tRNA A64-2'-O-ribosylphosphate transferase (RIT1) in Saccharomyces cerevisiae

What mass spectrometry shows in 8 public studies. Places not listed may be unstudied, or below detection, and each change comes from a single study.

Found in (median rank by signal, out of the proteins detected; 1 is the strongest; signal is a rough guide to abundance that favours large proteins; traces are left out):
cultured cells [#2500 of 4200 (5 studies, 1900 to 3000)]

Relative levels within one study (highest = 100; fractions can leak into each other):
fractions of cultured cells: cytosol 100, 3,000 g pellet 53, 1,000 g pellet 51, 24,000 g pellet 41, down to 12,000 g pellet 32

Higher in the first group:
2 h recovery vs YPE growth, wild type — Saccharomyces cerevisiae cells — 1.7-fold (n=3)

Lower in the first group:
nitrogen limitation (C/N 50) vs carbon limitation — Saccharomyces cerevisiae chemostat cultures at dilution rate 0.2 per hour — 1.6-fold (n=2)
desiccated and rehydrated soluble fraction vs total lysate — clarified lysate of Saccharomyces cerevisiae BY4742 cells from log-phase culture — 1.6-fold (n=3)